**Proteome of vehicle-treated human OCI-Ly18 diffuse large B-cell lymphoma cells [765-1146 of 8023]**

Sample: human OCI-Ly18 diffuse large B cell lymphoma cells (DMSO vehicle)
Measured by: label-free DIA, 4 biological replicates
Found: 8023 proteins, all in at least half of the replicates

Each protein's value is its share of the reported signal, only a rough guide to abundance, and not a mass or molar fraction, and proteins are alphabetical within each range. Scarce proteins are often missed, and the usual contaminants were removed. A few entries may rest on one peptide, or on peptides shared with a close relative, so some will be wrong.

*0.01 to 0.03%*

| gene name | accession |
| --- | --- |
| AARS2 | Q5JTZ9 |
| AASDHPPT | Q9NRN7 |
| ACACA | Q13085 |
| ACIN1 | Q9UKV3 |
| ACO2 | Q99798 |
| ACOT7 | O00154 |
| ACTL6A | O96019 |
| ADAR | P55265 |
| ADH5 | P11766 |
| ADK | P55263 |
| ADNP | Q9H2P0 |
| ADSS2 | P30520 |
| AHCYL1 | O43865 |
| AIFM1 | O95831 |
| AIMP1 | Q12904 |
| AIMP2 | Q13155 |
| AIP | O00170 |
| AKAP12 | Q02952 |
| AKR1A1 | P14550 |
| ALDH18A1 | P54886 |
| ALDH9A1 | P49189 |
| ANXA2 | P07355 |
| ANXA7 | P20073 |
| AP1B1 | Q10567 |
| AP1G2 | O75843 |
| ARF4 | P18085 |
| ARHGAP1 | Q07960 |
| ARL6IP1 | Q15041 |
| ARL8B | Q9NVJ2 |
| ARPC3 | O15145 |
| ATF1 | P18846 |
| ATP1B3 | P54709 |
| ATP2A2 | P16615 |
| ATP5MF | P56134 |
| ATP5MK | Q96IX5 |
| ATP6V1B2 | P21281 |
| ATP6V1E1 | P36543 |
| ATRX | P46100 |
| ATXN2L | Q8WWM7 |
| B2M | P61769 |
| BAX | Q07812 |
| BCAP31 | P51572 |
| BLMH | Q13867 |
| BLOC1S5 | Q8TDH9 |
| BPNT1 | O95861 |
| BRI3BP | Q8WY22 |
| BSG | P35613 |
| BTK | Q06187 |
| BYSL | Q13895 |
| CALM1/CALM2/CALM3 | P0DP23 |
| CAPN1 | P07384 |
| CAPRIN1 | Q14444 |
| CARM1 | Q86X55 |
| CAT | P04040 |
| CBFB | Q13951 |
| CBX1 | P83916 |
| CD38 | P28907 |
| CDK1 | P06493 |
| CEP43 | O95684 |
| CHAMP1 | Q96JM3 |
| CHCHD2 | Q9Y6H1 |
| CHMP1B | Q7LBR1 |
| CHMP5 | Q9NZZ3 |
| CHORDC1 | Q9UHD1 |
| CHTOP | Q9Y3Y2 |
| CIAPIN1 | Q6FI81 |
| CNOT1 | A5YKK6 |
| CNP | P09543 |
| COPA | P53621 |
| COPG1 | Q9Y678 |
| COPS3 | Q9UNS2 |
| COPS4 | Q9BT78 |
| COX5A | P20674 |
| CSK | P41240 |
| CSNK2B | P67870 |
| CTBP1 | Q13363 |
| CTPS2 | Q9NRF8 |
| CTR9 | Q6PD62 |
| CYFIP2 | Q96F07 |
| DAZAP1 | Q96EP5 |
| DDOST | P39656 |
| DDX19A | Q9NUU7 |
| DDX23 | Q9BUQ8 |
| DDX39B | Q13838 |
| DDX6 | P26196 |
| DENR | O43583 |
| DHCR24 | Q15392 |
| DIABLO | Q9NR28 |
| DKC1 | O60832 |
| DLD | P09622 |
| DNAJA2 | O60884 |
| DNAJB1 | P25685 |
| DNAJC7 | Q99615 |
| DPP3 | Q9NY33 |
| DPYSL2 | Q16555 |
| EIF3J | O75822 |
| EIF4G2 | P78344 |
| EIF5 | P55010 |
| EIF5B | O60841 |
| ELOC | Q15369 |
| EPB41 | P11171 |
| EPB41L2 | O43491 |
| ERP44 | Q9BS26 |
| FAF1 | Q9UNN5 |
| FARSA | Q9Y285 |
| FARSB | Q9NSD9 |
| FCRLA | Q7L513 |
| FDFT1 | P37268 |
| FDXR | P22570 |
| FRG1 | Q14331 |
| G6PD | P11413 |
| GALK1 | P51570 |
| GALNT2 | Q10471 |
| GLOD4 | Q9HC38 |
| GLRX3 | O76003 |
| GLS | O94925 |
| GM2A | P17900 |
| GNAI2 | P04899 |
| GNE | Q9Y223 |
| GOT1 | P17174 |
| GRB2 | P62993 |
| GRHPR | Q9UBQ7 |
| GRK2 | P25098 |
| GSS | P48637 |
| GTF2F2 | P13984 |
| GTPBP4 | Q9BZE4 |
| HADHB | P55084 |
| HCFC1 | P51610 |
| HDLBP | Q00341 |
| HELLS | Q9NRZ9 |
| HIBCH | Q6NVY1 |
| HLA-C | P10321 |
| HMGB3 | O15347 |
| HMGN5 | P82970 |
| HNRNPH2 | P55795 |
| HP1BP3 | Q5SSJ5 |
| HPRT1 | P00492 |
| HSPA6 | P17066 |
| HUWE1 | Q7Z6Z7 |
| IGF2BP3 | O00425 |
| IGLL1 | P15814 |
| ILK | Q13418 |
| IPO7 | O95373 |
| IPO9 | Q96P70 |
| IST1 | P53990 |
| JAGN1 | Q8N5M9 |
| JCHAIN | P01591 |
| KIF5B | P33176 |
| KTN1 | Q86UP2 |
| LAMP1 | P11279 |
| LAMP2 | P13473 |
| LAP3 | P28838 |
| LARS1 | Q9P2J5 |
| LASP1 | Q14847 |
| LIG1 | P18858 |
| LONP1 | P36776 |
| LSM6 | P62312 |
| LSM8 | O95777 |
| LTA4H | P09960 |
| MAD1L1 | Q9Y6D9 |
| MAGOHB/MAGOH | Q96A72 |
| MANF | P55145 |
| MAP2K3 | P46734 |
| MAP4 | P27816 |
| MAPRE2 | Q15555 |
| MARCKSL1 | P49006 |
| MAX | P61244 |
| METAP1 | P53582 |
| MRPL11 | Q9Y3B7 |
| MRPL9 | Q9BYD2 |
| MSH3 | P20585 |
| MTAP | Q13126 |
| MTCH2 | Q9Y6C9 |
| MVK | Q03426 |
| MYBBP1A | Q9BQG0 |
| NAA10 | P41227 |
| NAA15 | Q9BXJ9 |
| NAT10 | Q9H0A0 |
| NCAPD2 | Q15021 |
| NCAPG | Q9BPX3 |
| NCBP1 | Q09161 |
| NCBP2 | P52298 |
| NCKAP1L | P55160 |
| NDUFA10 | O95299 |
| NDUFA12 | Q9UI09 |
| NDUFB11 | Q9NX14 |
| NDUFV2 | P19404 |
| NHP2 | Q9NX24 |
| NMT1 | P30419 |
| NNT | Q13423 |
| NOP2 | P46087 |
| NPM3 | O75607 |
| NUCKS1 | Q9H1E3 |
| NUDCD2 | Q8WVJ2 |
| NUDT5 | Q9UKK9 |
| NUF2 | Q9BZD4 |
| NUP210 | Q8TEM1 |
| NUP50 | Q9UKX7 |
| NUP93 | Q8N1F7 |
| NUP98 | P52948 |
| OLA1 | Q9NTK5 |
| OTUB1 | Q96FW1 |
| OXCT1 | P55809 |
| PAFAH1B3 | Q15102 |
| PAK2 | Q13177 |
| PALM2AKAP2 | Q9Y2D5 |
| PDAP1 | Q13442 |
| PDCD10 | Q9BUL8 |
| PDCD4 | Q53EL6 |
| PDCD5 | O14737 |
| PDF | Q9HBH1 |
| PDHA1 | P08559 |
| PDHB | P11177 |
| PDLIM7 | Q9NR12 |
| PIN1 | Q13526 |
| PITPNA | Q00169 |
| PLCG1 | P19174 |
| PLCG2 | P16885 |
| PLEC | Q15149 |
| PMPCB | O75439 |
| PNN | Q9H307 |
| PNP | P00491 |
| POLA2 | Q14181 |
| POLR2E | P19388 |
| PPAT | Q06203 |
| PPID | Q08752 |
| PPIL1 | Q9Y3C6 |
| PPP1CB | P62140 |
| PPP1CC | P36873 |
| PPP6C | O00743 |
| PREP | P48147 |
| PRKACA | P17612 |
| PRKAR1A | P10644 |
| PRMT5 | O14744 |
| PRPF31 | Q8WWY3 |
| PRPF4 | O43172 |
| PRPF6 | O94906 |
| PRPSAP2 | O60256 |
| PSMB10 | P40306 |
| PSMB2 | P49721 |
| PSMB3 | P49720 |
| PSMB8 | P28062 |
| PSMC3 | P17980 |
| PSMC4 | P43686 |
| PSMC6 | P62333 |
| PSMD12 | O00232 |
| PSMD13 | Q9UNM6 |
| PSMD14 | O00487 |
| PSMD4 | P55036 |
| PSMD6 | Q15008 |
| PSMD8 | P48556 |
| PSMG1 | O95456 |
| PSMG2 | Q969U7 |
| PSPC1 | Q8WXF1 |
| PTPA | Q15257 |
| PTPRC | P08575 |
| PUF60 | Q9UHX1 |
| PYM1 | Q9BRP8 |
| QARS1 | P47897 |
| RAB35 | Q15286 |
| RAB8A | P61006 |
| RABL6 | Q3YEC7 |
| RAC2 | P15153 |
| RAD50 | Q92878 |
| RANBP2 | P49792 |
| RANGAP1 | P46060 |
| RARS1 | P54136 |
| RBM17 | Q96I25 |
| RBM25 | P49756 |
| RBM27 | Q9P2N5 |
| RBM3 | P98179 |
| RBM39 | Q14498 |
| RBM4B | Q9BQ04 |
| RCC1 | P18754 |
| RCOR3 | Q9P2K3 |
| RECQL | P46063 |
| REPS1 | Q96D71 |
| RFC2 | P35250 |
| RNPS1 | Q15287 |
| RPF1 | Q9H9Y2 |
| RPF2 | Q9H7B2 |
| RPL36AL | Q969Q0 |
| RPL38 | P63173 |
| RPN2 | P04844 |
| RRM1 | P23921 |
| RRM2 | P31350 |
| RRP8 | O43159 |
| RRS1 | Q15050 |
| RTRAF | Q9Y224 |
| SAFB | Q15424 |
| SAR1A | Q9NR31 |
| SART3 | Q15020 |
| SCAF4 | O95104 |
| SDHA | P31040 |
| SEC22B | O75396 |
| SEC61A1 | P61619 |
| SEC61B | P60468 |
| SELENOH | Q8IZQ5 |
| SEPTIN11 | Q9NVA2 |
| SEPTIN2 | Q15019 |
| SEPTIN6 | Q14141 |
| SERF2 | P84101 |
| SF3B4 | Q15427 |
| SKP1 | P63208 |
| SLC25A11 | Q02978 |
| SLC43A2 | Q8N370 |
| SLC7A5 | Q01650 |
| SLIRP | Q9GZT3 |
| SMARCD2 | Q92925 |
| SMARCE1 | Q969G3 |
| SMC1A | Q14683 |
| SMC3 | Q9UQE7 |
| SMS | P52788 |
| SNRPD2 | P62316 |
| SNRPF | P62306 |
| SNX3 | O60493 |
| SON | P18583 |
| SORD | Q00796 |
| SP140 | Q13342 |
| SPAG9 | O60271 |
| SPCS3 | P61009 |
| SRP68 | Q9UHB9 |
| SRP72 | O76094 |
| SRP9 | P49458 |
| SRPRA | P08240 |
| SRRM1 | Q8IYB3 |
| SRSF4 | Q08170 |
| SRSF9 | Q13242 |
| SSB | P05455 |
| STRN3 | Q13033 |
| STT3A | P46977 |
| SUB1 | P53999 |
| SUCLG2 | Q96I99 |
| SUMO1 | P63165 |
| SWAP70 | Q9UH65 |
| TARS1 | P26639 |
| TBC1D15 | Q8TC07 |
| TBC1D9B | Q66K14 |
| TBCA | O75347 |
| TBCB | Q99426 |
| TEX10 | Q9NXF1 |
| THOP1 | P52888 |
| TIAL1 | Q01085 |
| TIMM44 | O43615 |
| TMED10 | P49755 |
| TMED2 | Q15363 |
| TMX1 | Q9H3N1 |
| TNPO1 | Q92973 |
| TOMM40 | O96008 |
| TRIP13 | Q15645 |
| TRIR | Q9BQ61 |
| TTC1 | Q99614 |
| TTLL12 | Q14166 |
| TUBG1 | P23258 |
| TXNDC17 | Q9BRA2 |
| TXNDC5 | Q8NBS9 |
| U2SURP | O15042 |
| UBA2 | Q9UBT2 |
| UBE2M | P61081 |
| UBE2V2 | Q15819 |
| UBL5 | Q9BZL1 |
| UBQLN1 | Q9UMX0 |
| UBTF | P17480 |
| UGP2 | Q16851 |
| UPF1 | Q92900 |
| UQCC1 | Q9NVA1 |
| UQCRB | P14927 |
| UQCRQ | O14949 |
| USP16 | Q9Y5T5 |
| USP5 | P45974 |
| UTP18 | Q9Y5J1 |
| UTP20 | O75691 |
| VAMP8 | Q9BV40 |
| VAT1 | Q99536 |
| VPS29 | Q9UBQ0 |
| VPS35 | Q96QK1 |
| WBP11 | Q9Y2W2 |
| XPO5 | Q9HAV4 |
| YTHDC1 | Q96MU7 |
| YY1 | P25490 |
| ZNF207 | O43670 |
| ZNF8 | P17098 |